Title: Short-chain dehydrogenase/reductase SDR (ZMO0318), Zymomonas mobilis

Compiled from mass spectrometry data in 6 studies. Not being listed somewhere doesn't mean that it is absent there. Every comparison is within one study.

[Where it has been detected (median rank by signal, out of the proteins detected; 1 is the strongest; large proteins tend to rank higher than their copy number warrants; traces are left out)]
  cultured cells  #220 of 1500 (6 studies, 180 to 380)

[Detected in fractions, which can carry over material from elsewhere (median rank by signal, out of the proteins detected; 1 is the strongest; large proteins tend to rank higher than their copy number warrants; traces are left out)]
  cultured cells, culture medium  #360 of 1200 (1 study)

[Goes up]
  lignocellulose-derived inhibitors vs none, mid-glucose phase, in xylose-utilizing Zymomonas mobilis 2032 cells fermenting synthetic hydrolysate: 1.7-fold (n=3)
  lignocellulose-derived inhibitors vs none, late-glucose phase, in xylose-utilizing Zymomonas mobilis 2032 cells fermenting synthetic hydrolysate: 1.8-fold (n=3)
  lignocellulose-derived inhibitors vs none, early-xylose phase, in xylose-utilizing Zymomonas mobilis 2032 cells fermenting synthetic hydrolysate: 1.5-fold (n=3)
  lignocellulose-derived inhibitors vs none, late-xylose phase, in xylose-utilizing Zymomonas mobilis 2032 cells fermenting synthetic hydrolysate: 1.5-fold (n=3)
  cellobiose-adapted growth vs glucose growth, in cell pellets of Zymomonas mobilis ZM4 expressing Caulobacter crescentus glycosyl hydrolase GH3: 5-fold (n=3)
  sucrose-adapted growth vs glucose growth, in cell pellets of Zymomonas mobilis ZM4 expressing Caulobacter crescentus glycosyl hydrolase GH3: 3.4-fold (n=3)
  cellobiose-adapted growth vs glucose growth, in extracellular fraction (culture supernatant) of Zymomonas mobilis ZM4 expressing Caulobacter crescentus glycosyl hydrolase GH3: 2.9-fold (n=3)
  sucrose-adapted growth vs glucose growth, in extracellular fraction (culture supernatant) of Zymomonas mobilis ZM4 expressing Caulobacter crescentus glycosyl hydrolase GH3: 3.2-fold (n=3)
  6 h vs first sample during ammonium-limited shift to N2 fixation, in anaerobic minimal-medium cultures of Zymomonas mobilis ZM4 grown on glucose: 3-fold (n=3)
  100% hydrolysate vs minimal medium, in Zymomonas mobilis ZM4 cultures grown anaerobically: 3.4-fold (n=3)
  0.3 M ethanol vs untreated minimal medium, in Zymomonas mobilis ZM4 cultures grown anaerobically: 2.1-fold (n=3)
  0.6 M ethanol vs untreated minimal medium, in Zymomonas mobilis ZM4 cultures grown anaerobically: 2.5-fold (n=3)
  0.8 M ethanol vs untreated minimal medium, in Zymomonas mobilis ZM4 cultures grown anaerobically: 2.6-fold (n=3)

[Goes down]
  aerobic vs anaerobic growth, rich medium, stationary phase, in Zymomonas mobilis ZM4 cells grown in rich medium with glucose: 1.5-fold (n=3)
  minimal vs rich medium, anaerobic, growth phase, in Zymomonas mobilis ZM4 cells grown in minimal medium with glucose vs Zymomonas mobilis ZM4 cells grown in rich medium with glucose: 1.5-fold (n=3)
  minimal vs rich medium, anaerobic, stationary phase, in Zymomonas mobilis ZM4 cells grown in minimal medium with glucose vs Zymomonas mobilis ZM4 cells grown in rich medium with glucose: 1.9-fold (n=3)